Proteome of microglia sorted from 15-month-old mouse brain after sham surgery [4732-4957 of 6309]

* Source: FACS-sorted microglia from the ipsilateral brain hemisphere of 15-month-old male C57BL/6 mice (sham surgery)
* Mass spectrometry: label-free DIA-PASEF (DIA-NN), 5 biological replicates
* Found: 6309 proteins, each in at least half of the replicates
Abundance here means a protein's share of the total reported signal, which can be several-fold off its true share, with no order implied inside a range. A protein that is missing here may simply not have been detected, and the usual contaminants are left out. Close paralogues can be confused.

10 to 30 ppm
* sn-1-specific diacylglycerol lipase ABHD11 (Abhd11) [Q8K4F5]
* Acyl-CoA dehydrogenase family member 10 (Acad10) [Q8K370]
* Actin-related protein 6 (Actr6) [Q9D864]
* Actin-related protein 8 (Actr8) [Q8R2S9]
* AFG1-like ATPase (Afg1l) [Q3V384]
* GDP-Man:Man(3)GlcNAc(2)-PP-Dol alpha-1,2-mannosyltransferase (Alg11) [Q3TZM9]
* Polyunsaturated fatty acid lipoxygenase ALOX15 (Alox15) [P39654]
* Alkaline phosphatase, tissue-nonspecific isozyme (Alpl) [P09242]
* Anaphase-promoting complex subunit 2 (Anapc2) [Q8BZQ7]
* Anaphase-promoting complex subunit 5 (Anapc5) [Q8BTZ4]
* Ankyrin-2 (Ank2) [Q8C8R3]
* Ankyrin repeat domain-containing protein 46 (Ankrd46) [Q8BTZ5]
* Amine oxidase [copper-containing] 3 (Aoc3) [O70423]
* AP-1 complex subunit sigma-1A (Ap1s1) [P61967]
* Arfaptin-2 (Arfip2) [Q8K221]
* Arkadia (RNF111) N-terminal like PKA signaling regulator 2N (Ark2n) [Q0VAW6]
* Aspartoacylase (Aspa) [Q8R3P0]
* Sarcoplasmic/endoplasmic reticulum calcium ATPase 3 (Atp2a3) [Q64518]
* Ataxin-1 (Atxn1) [P54254]
* Beta-1,3-glucosyltransferase (B3glct) [Q8BHT6]
* Protein BANP (Banp) [Q8VBU8]
* Bromodomain adjacent to zinc finger domain protein 1A (Baz1a) [O88379]
* Baculoviral IAP repeat-containing protein 2 (Birc2) [Q62210]
* Complement C1q tumor necrosis factor-related protein 4 (C1qtnf4) [Q8R066]
* Calcium/calmodulin-dependent protein kinase type II subunit beta (Camk2b) [P28652]
* Adenylyl cyclase-associated protein 2 (Cap2) [Q9CYT6]
* Probable cysteine--tRNA ligase, mitochondrial (Cars2) [Q8BYM8]
* Cas scaffolding protein family member 4 (Cass4) [Q08EC4]
* Coiled-coil domain-containing protein 167 (Ccdc167) [Q9D162]
* Coiled-coil domain-containing protein 97 (Ccdc97) [Q9DBT3]
* Cerebral cavernous malformations protein 2 homolog (Ccm2) [Q8K2Y9]
* Cyclin-T1 (Ccnt1) [Q9QWV9]
* T-lymphocyte activation antigen CD86 (Cd86) [P42082]
* Cyclin-dependent kinase 12 (Cdk12) [Q14AX6]
* Centrosomal protein 192 (Cep192) [E9Q4Y4]
* Chitinase domain-containing protein 1 (Chid1) [Q922Q9]
* CLIP-associating protein 1 (Clasp1) [Q80TV8]
* Mitochondrial disaggregase (Clpb) [Q60649]
* CCR4-NOT transcription complex subunit 10 (Cnot10) [Q8BH15]
* Conserved oligomeric Golgi complex subunit 3 (Cog3) [Q8CI04]
* NADPH-dependent 3-demethoxyubiquinone 3-hydroxylase, mitochondrial (Coq7) [P97478]
* Cytochrome c oxidase assembly protein COX20, mitochondrial (Cox20) [Q9D7J4]
* Catenin beta-1 (Ctnnb1) [Q02248]
* Protein CUSTOS (Custos) [Q3UY34]
* Pre-mRNA-splicing factor CWC25 homolog (Cwc25) [Q9DBF7]
* NADPH oxidase 2 (Cybb) [Q61093]
* Cyhr1 [Q9QXA1]
* Dephospho-CoA kinase domain-containing protein (Dcakd) [Q8BHC4]
* Deoxycytidine kinase (Dck) [P43346]
* Dynactin subunit 5 (Dctn5) [Q9QZB9]
* DCN1-like protein 2 (Dcun1d2) [Q8BZJ7]
* Probable ATP-dependent RNA helicase DDX27 (Ddx27) [Q921N6]
* Probable ATP-dependent RNA helicase DDX59 (Ddx59) [Q9DBN9]
* ATP-dependent RNA helicase DHX29 (Dhx29) [Q6PGC1]
* Dipeptidyl peptidase 9 (Dpp9) [Q8BVG4]
* Evolutionarily conserved signaling intermediate in Toll pathway, mitochondrial (Ecsit) [Q9QZH6]
* EEF1A lysine methyltransferase 1 (Eef1akmt1) [Q9CY45]
* EH domain-containing protein 3 (Ehd3) [Q9QXY6]
* Elongator complex protein 1 (Elp1) [Q7TT37]
* Elongator complex protein 5 (Elp5) [Q99L85]
* Enhancer of polycomb homolog 1 (Epc1) [Q8C9X6]
* Endoplasmic reticulum-Golgi intermediate compartment protein 2 (Ergic2) [Q9CR89]
* Endothelial cell-selective adhesion molecule (Esam) [Q925F2]
* Protein EVI2A (Evi2a) [P20934]
* Fatty acid-binding protein, heart (Fabp3) [P11404]
* Protein FAM234B (Fam234b) [Q8BYI8]
* Protein FAM32A (Fam32a) [Q9CR80]
* F-box only protein 28 (Fbxo28) [Q8BIG4]
* F-box only protein 7 (Fbxo7) [Q3U7U3]
* FYVE, RhoGEF and PH domain-containing protein 4 (Fgd4) [Q91ZT5]
* Polyphosphoinositide phosphatase (Fig4) [Q91WF7]
* Formin-binding protein 1-like (Fnbp1l) [Q8K012]
* FERM domain-containing protein 4B (Frmd4b) [Q920B0]
* Galactose-1-phosphate uridylyltransferase (Galt) [Q03249]
* FAD-linked sulfhydryl oxidase ALR (Gfer) [P56213]
* Beta-galactosidase-1-like protein (Glb1l) [Q8VC60]
* Glucosamine 6-phosphate N-acetyltransferase (Gnpnat1) [Q9JK38]
* N-acetylglucosamine-1-phosphotransferase subunits alpha/beta (Gnptab) [Q69ZN6]
* G patch domain-containing protein 11 (Gpatch11) [Q3UFS4]
* Glycogen synthase kinase-3 alpha (Gsk3a) [Q2NL51]
* Glutathione S-transferase Mu 7 (Gstm7) [Q80W21]
* Glutathione S-transferase theta-2 (Gstt2) [Q61133]
* H-2 class I histocompatibility antigen, D-37 alpha chain (H2-T23) [P06339]
* Histidine ammonia-lyase (Hal) [P35492]
* Histone deacetylase 5 (Hdac5) [Q9Z2V6]
* DNA helicase B (Helb) [Q6NVF4]
* Methyltransferase HEMK2 (Hemk2) [Q6SKR2]
* Huntingtin-interacting protein 1 (Hip1) [Q8VD75]
* Protein HIRA (Hira) [Q61666]
* Heat shock 70 kDa protein 14 (Hspa14) [Q99M31]
* Interferon-induced helicase C domain-containing protein 1 (Ifih1) [Q8R5F7]
* Type II inositol 3,4-bisphosphate 4-phosphatase (Inpp4b) [Q6P1Y8]
* Integrator complex subunit 8 (Ints8) [Q80V86]
* Interactor protein for cytohesin exchange factors 1 (Ipcef1) [Q5DU31]
* Importin-9 (Ipo9) [Q91YE6]
* IQ motif and SEC7 domain-containing protein 2 (Iqsec2) [Q5DU25]
* Isochorismatase domain-containing protein 2B (Isoc2b) [Q9DCC7]
* Kinase (Itpkb) [B2RXC2]
* Kelch repeat and BTB domain-containing protein 2 (Kbtbd2) [G3X9X1]
* Kinesin-like protein KIF16B (Kif16b) [B1AVY7]
* Kinesin-like protein KIF3B (Kif3b) [Q61771]
* Histone-lysine N-methyltransferase 2A (Kmt2a) [P55200]
* Purine nucleoside phosphorylase LACC1 (Lacc1) [Q8BZT9]
* Laminin subunit alpha-2 (Lama2) [Q60675]
* LanC-like protein 2 (Lancl2) [Q9JJK2]
* Probable leucine--tRNA ligase, mitochondrial (Lars2) [Q8VDC0]
* Neutrophil gelatinase-associated lipocalin (Lcn2) [P11672]
* Leukocyte receptor cluster member 8 homolog (Leng8) [Q8CBY3]
* Ligand-dependent nuclear receptor-interacting factor 1 (Lrif1) [Q8CDD9]
* Limbic system-associated membrane protein (Lsamp) [Q8BLK3]
* U6 snRNA-associated Sm-like protein LSm1 (Lsm1) [Q8VC85]
* U7 snRNA-associated Sm-like protein LSm10 (Lsm10) [Q8QZX5]
* Alpha-mannosidase 2 (Man2a1) [P27046]
* Alpha-mannosidase 2x (Man2a2) [Q8BRK9]
* Mitogen-activated protein kinase kinase kinase 2 (Map3k2) [Q61083]
* Mitogen-activated protein kinase kinase kinase 20 (Map3k20) [Q9ESL4]
* DNA replication licensing factor MCM5 (Mcm5) [P49718]
* Mitofusin-1 (Mfn1) [Q811U4]
* Mitochondrial genome maintenance exonuclease 1 (Mgme1) [Q9CXC3]
* Large ribosomal subunit protein uL11m (Mrpl11) [Q9CQF0]
* Large ribosomal subunit protein uL3m (Mrpl3) [Q99N95]
* Large ribosomal subunit protein mL50 (Mrpl50) [Q8VDT9]
* E3 ubiquitin-protein ligase MSL2 (Msl2) [Q69ZF8]
* Phosphatidylinositol-3-phosphate phosphatase MTMR1 (Mtmr1) [Q9Z2C4]
* Myotubularin-related protein 9 (Mtmr9) [Q9Z2D0]
* Diphosphomevalonate decarboxylase (Mvd) [Q99JF5]
* Unconventional myosin-VI (Myo6) [Q64331]
* Deubiquitinase MYSM1 (Mysm1) [Q69Z66]
* N-alpha-acetyltransferase 25, NatB auxiliary subunit (Naa25) [Q8BWZ3]
* NGFI-A-binding protein 2 (Nab2) [Q61127]
* Nck-associated protein 1 (Nckap1) [P28660]
* Complex I intermediate-associated protein 30, mitochondrial (Ndufaf1) [Q9CWX2]
* Neuronal growth regulator 1 (Negr1) [Q80Z24]
* Sialidase-1 (Neu1) [O35657]
* NHS-like protein 2 (Nhsl2) [B1AXH1]
* Nucleolar complex protein 4 homolog (Noc4l) [Q8BHY2]
* Nucleolar protein 11 (Nol11) [Q8BJW5]
* Nucleolar protein 14 (Nop14) [Q8R3N1]
* NOP protein chaperone 1 (Nopchap1) [Q9CX66]
* Nuclear receptor 2C2-associated protein (Nr2c2ap) [Q3TV70]
* NudC domain-containing protein 1 (Nudcd1) [Q6PIP5]
* 2'-5'-oligoadenylate synthase 1A (Oas1a) [P11928]
* OTU domain-containing protein 4 (Otud4) [B2RRE7]
* Pre-B-cell leukemia transcription factor-interacting protein 1 (Pbxip1) [Q3TVI8]
* Myomegalin (Pde4dip) [Q80YT7]
* PDZ and LIM domain protein 1 (Pdlim1) [O70400]
* [Pyruvate dehydrogenase [acetyl-transferring]]-phosphatase 2, mitochondrial (Pdp2) [Q504M2]
* Protein pelota homolog (Pelo) [Q80X73]
* CDP-diacylglycerol--glycerol-3-phosphate 3-phosphatidyltransferase, mitochondrial (Pgs1) [Q8BHF7]
* PHD finger protein 11 (Phf11) [A6H5X4]
* PHD finger protein 21A (Phf21a) [Q6ZPK0]
* 5-phosphohydroxy-L-lysine phospho-lyase (Phykpl) [Q8R1K4]
* GPI alpha-1,2-mannosyltransferase 3 (Pigb) [Q9JJQ0]
* PIH1 domain-containing protein 1 (Pih1d1) [Q9CQJ2]
* Phosphatidylinositol 4-phosphate 3-kinase C2 domain-containing subunit alpha (Pik3c2a) [Q61194]
* Phosphoinositide 3-kinase regulatory subunit 5 (Pik3r5) [Q5SW28]
* GDP-fucose protein O-fucosyltransferase 1 (Pofut1) [Q91ZW2]
* DNA-directed RNA polymerase III subunit RPC3 (Polr3c) [Q9D483]
* Ribonuclease P protein subunit p29 (Pop4) [Q9CR08]
* Protein phosphatase 1L (Ppm1l) [Q8BHN0]
* Serine/threonine-protein phosphatase 2A regulatory subunit B'' subunit gamma (Ppp2r3c) [Q9JK24]
* Serine/threonine-protein phosphatase 4 regulatory subunit 3B (Ppp4r3b) [Q922R5]
* Tyrosine-protein phosphatase non-receptor type 12 (Ptpn12) [P35831]
* Pseudouridylate synthase 7 homolog (Pus7) [Q91VU7]
* Periodic tryptophan protein 1 homolog (Pwp1) [Q99LL5]
* UPF0598 protein C8orf82 homolog (Q8VE95)
* Ras-related protein Rab-23 (Rab23) [P35288]
* Rap guanine nucleotide exchange factor 2 (Rapgef2) [Q8CHG7]
* Ras association domain-containing protein 5 (Rassf5) [Q5EBH1]
* Putative RNA-binding protein 15B (Rbm15b) [Q6PHZ5]
* RNA-binding protein 28 (Rbm28) [Q8CGC6]
* Mitochondrial Rho GTPase 2 (Rhot2) [Q8JZN7]
* Serine/threonine-protein kinase RIO3 (Riok3) [Q9DBU3]
* Large ribosomal subunit protein eL36 (Rpl36) [P47964]
* Protein S100-A4 (S100a4) [P07091]
* Sterile alpha motif domain-containing protein 1 (Samd1) [D3YXK1]
* Histone deacetylase complex subunit SAP30 (Sap30) [O88574]
* Protein SCO2 homolog, mitochondrial (Sco2) [Q8VCL2]
* SCY1-like protein 2 (Scyl2) [Q8CFE4]
* Protein transport protein Sec24A (Sec24a) [Q3U2P1]
* Nucleotide exchange factor SIL1 (Sil1) [Q9EPK6]
* Paired amphipathic helix protein Sin3b (Sin3b) [Q62141]
* CMP-sialic acid transporter (Slc35a1) [Q61420]
* Glucose-6-phosphate exchanger SLC37A2 (Slc37a2) [Q9WU81]
* Mothers against decapentaplegic homolog 2 (Smad2) [Q62432]
* Telomerase-binding protein EST1A (Smg6) [P61406]
* Synaptosomal-associated protein 47 (Snap47) [Q8R570]
* Sorting nexin-30 (Snx30) [Q8CE50]
* Serine palmitoyltransferase 2 (Sptlc2) [P97363]
* Steroid receptor RNA activator 1 (Sra1) [Q80VJ2]
* AMSH-like protease (Stambpl1) [Q76N33]
* Syntaxin-2 (Stx2) [Q00262]
* Synaptoporin (Synpr) [Q8BGN8]
* Transcription initiation factor TFIID subunit 9B (Taf9b) [Q6NZA9]
* TBC domain-containing protein kinase-like protein (Tbck) [Q8BM85]
* Transcription factor 20 (Tcf20) [Q9EPQ8]
* Transcription factor 4 (Tcf4) [Q60722]
* Testis-expressed protein 10 (Tex10) [Q3URQ0]
* Transforming growth factor-beta receptor-associated protein 1 (Tgfbrap1) [Q3UR70]
* U6 snRNA (guanine-N(2))-methyltransferase THUMPD2 (Thumpd2) [Q9CZB3]
* Cytotoxic granule associated RNA binding protein TIA1 (Tia1) [P52912]
* Transmembrane 6 superfamily member 1 (Tm6sf1) [P58749]
* Transmembrane protein 135 (Tmem135) [Q9CYV5]
* TOM1-like protein 2 (Tom1l2) [Q5SRX1]
* tRNA methyltransferase 10 homolog C (Trmt10c) [Q3UFY8]
* tRNA selenocysteine 1-associated protein 1 (Trnau1ap) [Q80VC6]
* Tetraspanin-14 (Tspan14) [Q8QZY6]
* Pre-rRNA-processing protein TSR1 homolog (Tsr1) [Q5SWD9]
* Tetratricopeptide repeat protein 5 (Ttc5) [Q99LG4]
* Tuftelin (Tuft1) [O08970]
* Terminal uridylyltransferase 7 (Tut7) [Q5BLK4]
* (E3-independent) E2 ubiquitin-conjugating enzyme UBE2O (Ube2o) [Q6ZPJ3]
* U3 small nucleolar RNA-associated protein 6 homolog (Utp6) [Q8VCY6]
* Vacuolar protein sorting-associated protein 52 homolog (Vps52) [Q8C754]
* Vacuolar protein sorting-associated protein 53 homolog (Vps53) [Q8CCB4]
* Tryptophan--tRNA ligase, mitochondrial (Wars2) [Q9CYK1]
* 5'-3' exoribonuclease 1 (Xrn1) [P97789]
* AN1-type zinc finger protein 6 (Zfand6) [Q9DCH6]
* Zinc finger protein 90 (Zfp90) [Q61967]
* Zinc finger MYM-type protein 3 (Zmym3) [Q9JLM4]
* Zinc finger MYM-type protein 5 (Zmym5) [Q3U2E2]
* Zinc finger protein 280D (Znf280d) [Q68FE8]
* Zinc finger protein 318 (Znf318) [Q99PP2]
* Zinc finger protein 524 (Znf524) [Q9D0B1]
* Zinc finger protein 710 (Znf710) [Q3U288]
* Protein ZNRD2 (Znrd2) [P56873]